**Tb927.10.15360 hypothetical protein, conserved in Trypanosoma brucei**

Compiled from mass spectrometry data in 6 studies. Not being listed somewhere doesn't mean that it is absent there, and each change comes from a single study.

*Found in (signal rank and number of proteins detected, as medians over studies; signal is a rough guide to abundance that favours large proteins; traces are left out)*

bloodstream form [no. 1100 of 3900 (1 study)]
cultured cells [no. 1200 of 3700 (4 studies, 890 to 2300)]

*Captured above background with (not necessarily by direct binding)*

eYFP-MVP1 pull-down vs untagged parental control, Triton X-100 low salt [anti-GFP pull-downs from procyclic-form Trypanosoma brucei brucei cells]: 2.8-fold (n=3)